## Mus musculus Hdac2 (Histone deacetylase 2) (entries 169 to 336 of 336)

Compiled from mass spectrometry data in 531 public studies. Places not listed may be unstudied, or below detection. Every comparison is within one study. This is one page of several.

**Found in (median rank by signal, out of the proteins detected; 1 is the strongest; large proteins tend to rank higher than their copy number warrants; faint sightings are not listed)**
- heart left ventricle [rank 1900 of 4000 (2 studies, 1700 to 2100)]
- brainstem [rank 2100 of 5000 (2 studies, 1300 to 3000)]
- skin fibroblasts [rank 2200 of 5400 (1 study)]
- peritoneal macrophages [rank 2500 of 6800 (1 study)]
- dorsal root ganglion [rank 2900 of 8800 (2 studies, 2700 to 3000)]
- intestine [rank 2700 of 7800 (2 studies, 2100 to 3300)]
- MEF cells [rank 2200 of 5100 (1 study)]
- colon epithelium (Mus musculus with Citrobacter rodentium) [rank 2400 of 6300 (1 study)]
- activated T cells [rank 1500 of 2300 (1 study)]
- Paneth cells (Mus musculus with Salmonella enterica) [rank 2100 of 4600 (1 study)]
- splenic red pulp macrophages [rank 2500 of 6400 (1 study)]
- lung [rank 2500 of 6300 (13 studies, middle half 1900 to 2600)]
- BMA3.1A7 cells [rank 2300 of 5500 (1 study)]
- pancreas [rank 2700 of 7400 (2 studies, 2300 to 3200)]
- macrophages [rank 2400 of 5500 (2 studies, 1500 to 3300)]
- striatum [rank 2500 of 6100 (6 studies, 1600 to 3500)]
- diaphragm [rank 2500 of 6100 (1 study)]
- intestinal epithelial cells [rank 2800 of 7300 (1 study)]
- cardiomyocytes [rank 2500 of 5800 (2 studies, 2000 to 2900)]
- Pfa1 embryonic fibroblasts [rank 1700 of 2800 (1 study)]
- Hepa 1-6 cells [rank 2600 of 6100 (2 studies, 2500 to 2600)]
- blood myeloid cells [rank 2600 of 6000 (1 study)]
- dentate gyrus [rank 2000 of 3800 (2 studies, 1300 to 2700)]
- submandibular gland [rank 2000 of 3900 (1 study)]
- granulosa cells [rank 1900 of 3200 (1 study)]
- hippocampus [rank 2400 of 5000 (25 studies, middle half 2000 to 3100)]
- prefrontal cortex [rank 2500 of 5600 (4 studies, 2500 to 2700)]
- cultured microglia [rank 2800 of 7000 (1 study)]
- hippocampal neurons [rank 2900 of 7300 (2 studies, 1600 to 4300)]
- corpus callosum [rank 2500 of 5100 (2 studies, 2400 to 2600)]
- LM3 cells [rank 2600 of 5800 (1 study)]
- MII oocytes [rank 2500 of 5200 (2 studies, 2300 to 2800)]
- late 1-cell embryo [rank 2500 of 5200 (2 studies, 2200 to 2800)]
- N9 microglia [rank 2800 of 6300 (1 study)]
- gastric epithelial cells [rank 2300 of 4400 (1 study)]
- gonadal adipose tissue [rank 2800 of 6400 (1 study)]
- ML-1 cells [rank 3000 of 7000 (1 study)]
- cortex [rank 2600 of 5400 (2 studies, 2000 to 3200)]
- Y1 cells [rank 2100 of 3400 (1 study)]
- kidney [rank 2700 of 5700 (19 studies, middle half 2400 to 3400)]
- lung neutrophils [rank 2300 of 4200 (1 study)]
- nucleus accumbens [rank 2600 of 5400 (1 study)]
- colon [rank 2400 of 4400 (8 studies, middle half 2000 to 2600)]
- heart [rank 2500 of 4800 (15 studies, middle half 2200 to 2900)]
- mixed forebrain culture [rank 2100 of 3300 (1 study)]
- natural killer cells [rank 2500 of 4600 (1 study)]
- round spermatids [rank 2900 of 6100 (2 studies, 2500 to 3300)]
- immortalized bone marrow-derived macrophages [rank 2600 of 5100 (3 studies, 2000 to 2900)]
- bone marrow-derived macrophages [rank 2900 of 6300 (5 studies, 1200 to 3400)]
- colon epithelial cells [rank 2800 of 5800 (4 studies, 2400 to 3000)]
- preosteoclasts [rank 2700 of 5600 (1 study)]
- astrocytes [rank 2900 of 6200 (1 study)]
- hypothalamus [rank 3000 of 6200 (4 studies, 2600 to 4200)]
- liver sinusoidal endothelial cells [rank 3000 of 6500 (1 study)]
- nucleus pulposus [rank 2500 of 4300 (1 study)]
- late 2-cell embryo [rank 2700 of 5200 (2 studies, 2200 to 3300)]
- small intestine [rank 3000 of 6000 (2 studies, 2300 to 3700)]
- liver [rank 2900 of 5700 (38 studies, middle half 2000 to 3400)]
- calvaria [rank 2600 of 4600 (1 study)]
- morula [rank 2600 of 4300 (2 studies, 2000 to 3100)]
- muscle [rank 2300 of 3500 (2 studies)]
- small intestine epithelium [rank 2600 of 4200 (2 studies, 2300 to 2800)]
- peritoneal mast cells [rank 2700 of 4700 (1 study)]
- pancreatic cancer cells [rank 3400 of 7100 (1 study)]
- Hoxb8-derived macrophages [rank 2600 of 4300 (1 study)]
- subcutaneous white adipose tissue [rank 3200 of 6100 (3 studies, 2600 to 4800)]
- cortical astrocytes [rank 3300 of 6500 (1 study)]
- tendon [rank 2400 of 3600 (1 study)]
- epididymal white adipose tissue [rank 2800 of 4800 (1 study)]
- visceral adipose tissue [rank 3800 of 8700 (1 study)]
- soleus muscle [rank 3000 of 5000 (3 studies, 1300 to 3500)]
- glomerular endothelial cells [rank 2700 of 4000 (1 study)]
- hepatoma cells [rank 4000 of 8600 (1 study)]
- bone marrow neutrophils [rank 2800 of 4000 (3 studies, 1800 to 2900)]
- forearm bone [rank 3500 of 6400 (1 study)]
- ileum [rank 3500 of 6100 (1 study)]
- subcutaneous adipose tissue [rank 4200 of 8700 (1 study)]
- pericytes [rank 3200 of 5000 (1 study)]
- brown adipose tissue [rank 3100 of 4700 (5 studies, 1200 to 3600)]
- sciatic nerve [rank 3800 of 6700 (4 studies, 2000 to 4200)]
- peritoneal exudate cells [rank 3200 of 4700 (1 study)]
- pelvis [rank 3700 of 6100 (1 study)]
- femur [rank 4000 of 6200 (1 study)]
- distal colon [rank 4000 of 6000 (1 study)]
- kidney tubules [rank 3900 of 5600 (1 study)]

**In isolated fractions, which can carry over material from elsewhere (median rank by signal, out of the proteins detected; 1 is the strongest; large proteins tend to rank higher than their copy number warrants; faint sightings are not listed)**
- embryonic fibroblasts, chromatin gradient fraction 2 [rank 56 of 1900 (1 study)]
- brain, nucleus [rank 110 of 3100 (1 study)]
- brain, pericentric heterochromatin [rank 110 of 2800 (1 study)]
- forebrain excitatory neurons, nucleus [rank 100 of 2100 (1 study)]
- embryonic fibroblasts, chromatin gradient fraction 3 [rank 93 of 990 (1 study)]
- liver, nucleus [rank 280 of 2800 (1 study)]
- liver, pericentric heterochromatin [rank 250 of 2100 (1 study)]
- C2C12 cells, nucleus [rank 500 of 5800 (1 study)]
- embryonic fibroblasts, chromatin gradient fraction 4 [rank 300 of 1900 (1 study)]
- early differentiated embryonic stem cells, chromatin [rank 450 of 4200 (1 study)]
- embryonic stem cells, mitotic chromosomes [rank 480 of 3100 (1 study)]
- T-cell blasts, T-cell immunological synaptosomes [rank 520 of 3300 (1 study)]
- embryonic stem cells, nuclear extract [rank 570 of 3200 (2 studies, 550 to 580)]
- epiblast stem cells, chromatin [rank 660 of 4000 (1 study)]
- embryonic stem cells, nucleus [rank 900 of 6700 (1 study)]
- embryonic stem cells, chromatin [rank 690 of 3900 (4 studies, 580 to 1800)]
- mesothelial cells, membranes [rank 870 of 6000 (1 study)]
- neocortex, 80S ribosomes [rank 600 of 2200 (1 study)]
- small intestinal epithelial cells, membranes [rank 1100 of 6400 (1 study)]
- T-cell blasts, exosomes [rank 770 of 3100 (1 study)]
- pluripotent stem cells, chromatin [rank 1100 of 5600 (1 study)]
- retina outer nuclear layer, outer nuclear layer [rank 920 of 3200 (1 study)]
- hepatic stellate cells, membranes [rank 1100 of 3900 (1 study)]
- heart left ventricle, soluble fraction [rank 1100 of 3800 (1 study)]
- brain endothelial cells, extracellular vesicles [rank 1400 of 4900 (1 study)]
- bone marrow, membranes [rank 1900 of 8500 (1 study)]
- hippocampus, cytosol [rank 1800 of 7800 (1 study)]
- cortical neuron soma, soma [rank 1600 of 5800 (1 study)]
- brain microvessels, microvascular fragments [rank 2200 of 9100 (1 study)]
- bone marrow, cytoplasm [rank 2000 of 7300 (1 study)]
- cerebral cortex, cytosol [rank 2400 of 8200 (1 study)]
- cerebral cortex, synaptoneurosomes [rank 2500 of 8600 (1 study)]

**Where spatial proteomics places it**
- nucleus, including nuclear pore complex [cortical neurons]
- nucleus [liver]
- nuclear chromatin [E14TG2a cells]
- chromatin [E14TG2a cells]

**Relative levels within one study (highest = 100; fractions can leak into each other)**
- thymus 100, spleen 21
- blastocyst 100, late 1-cell embryo 71, MII oocytes 68, morula 57, down to 4-cell embryo 40
- microglia 100, BV-2 cells 40, cultured microglia 15
- brain 100, kidney 64, liver 55
- bone marrow 100, spleen 98, brain 82, large intestine 78, down to heart 49
- fractions of neural stem cells: nucleus 100, whole 24, cytosol 19
- cerebellum 100, olfactory bulb 96, septum 65, hippocampus 61, down to tectum 48
- fractions of 4T1 cells: small extracellular vesicles 100, large extracellular vesicles 60, blebbisomes 30, 2800 g pellet 29

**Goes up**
- CYLD-deficient vs wild-type, day 4 of reprogramming, in mouse embryonic fibroblasts and early iPSC colonies during reprogramming with Yamanaka factors: 1.8x (n=3)
- 120 h vs 0 h, in mouse embryonic stem cell-derived gastruloids: 1.6x (n=3)
- heterozygous Chchd10 mutant knock-in vs wild type, in heart tissue of mice: 1.4x (n=4)
- 30% caloric restriction vs ad libitum feeding, both with vehicle, in kidney of adult male C57Bl6 mice: quantified only in restriction + vehicle (n=5)
- 4F mini-oocytes (day 21) vs in vivo fully grown oocytes, in oocyte-like cells (mini-oocytes) induced in culture from mouse embryonic stem cells vs fully grown oocytes collected from ovaries of mice: 2.8x (n=3)
- 8F mini-oocytes (day 21) vs in vivo fully grown oocytes, in oocyte-like cells (mini-oocytes) induced in culture from mouse embryonic stem cells vs fully grown oocytes collected from ovaries of mice: 2.6x (n=3)
- siRNA knockdown vs negative control siRNA, in cultured NG2-positive pericytes from mouse skin: 1.6x (n=3)
- p300/CBP double knockout (day 5) vs wild type, in tibialis anterior skeletal muscle of adult mice: 1.9x (n=3)
- NHWD870 (4 mg/kg, 3 weeks) vs untreated, in testis of six-week-old male C57 mice: 1.3x (n=3)
- HDAC1 knockout vs wild type, under classical Th2 polarisation, in in vitro polarised CD4+ T cells from spleen and lymph nodes of mice: 1.5x (n=4)
- HDAC1 knockout vs wild type, under pathogenic Th2 polarisation, in in vitro polarised CD4+ T cells from spleen and lymph nodes of mice: 1.5x (n=3)

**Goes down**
- Eif4a1 knockout vs wild type, in splenic B cells from Cd23-cre mice activated for 24 h on CD40L-expressing feeder cells with IL-4: 1.6x (n=3)
- Compound 27 Elovl1 inhibitor (7 days) vs vehicle, in membrane fraction of bone marrow cells from INR leukemic mice co-cultured with bone marrow endothelial cells: 1.9x (n=3)
- 4 weeks vs 1 week of age, in brain of C57BL/6J mice: 1.8x (n=9)
- C. rodentium-attached vs non-attached cells, wild-type infection at 6 dpi, in EpCAM+ colonic epithelial cells sorted from distal colon of C57BL/6 mice: 1.4x (n=3)
- day 4 neutrophils vs day 0 progenitors, control cells, in neutrophils differentiated from mouse Hoxb8 cells for 4 days vs mouse Hoxb8 cell-derived progenitors, before differentiation: 3.3x (n=3)
- 4 weeks vs 1 week of age, in kidney of C57BL/6J mice: 2x (n=10)
- lanifibranor (30 mg/kg, 21 days) vs vehicle, in liver of female Lal-/- (lysosomal acid lipase-deficient) mice: 1.7x (n=4)
- postnatal day 15 vs day 10, in oocytes isolated from mouse ovaries: 1.9x (n=6)
- beta-cell Vps41 knockout vs floxed control, in pancreatic islets of female mice: 1.6x (n=3)
- ERK inhibitor (24 h) vs DMSO, in primary myoblasts isolated from mouse gastrocnemius muscle and expanded in culture: 1.5x (n=3)
- imiquimod with vehicle gel vs vehicle gel only, in back skin of adult mice: 1.6x (n=6)

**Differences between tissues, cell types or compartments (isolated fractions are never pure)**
- brain capillary fraction vs whole brain lysate, in Mus musculus: 2x higher (n=4)
- cerebellum vs frontal cortex, in Mus musculus: 1.7x higher (n=8)
- GFP-positive interneurons vs GFP-negative cells, both from sham mice, in Mus musculus: 2.1x higher (n=6)
- GFP-positive interneurons vs GFP-negative cells, both sham, in Mus musculus: 1.5x higher (n=6)
- dentate gyrus granule cells vs CA pyramidal cells, in Mus musculus: 2.5x higher (n=2)
- distal vs proximal colon epithelium, in Mus musculus: 1.7x higher (n=4)
- nuclear extract vs cytosolic fraction, in fractions of E14 mouse embryonic stem cells: 2.9x higher (n=2)
- kidney vs brain, in Mus musculus: 1.7x lower (n=2)
- kidney vs brain, in Mus musculus: 1.6x lower (n=2)
- liver vs brain, in Mus musculus: 1.8x lower (n=2)
- nucleus vs whole cell input, in mouse neural stem cells: 4.2x higher (n=4)
- nucleus vs cytosol, in mouse neural stem cells: 5.1x higher (n=4)
- outer nuclear layer vs photoreceptor segments, in control mice, in Mus musculus: 6.6x higher (n=6)
- TIS vs parental cell lysate, in Mus musculus T-cell blasts: 1.9x higher (n=3)
- thymus vs spleen, in Mus musculus: 4.1x higher (n=3)

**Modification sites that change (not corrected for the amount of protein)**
- S422 and/or S424 phosphorylation (P70288): P301S (PS19) tauopathy model vs wild type, in brain (anterior left hemisphere) of mice: 2.2x lower (n=4)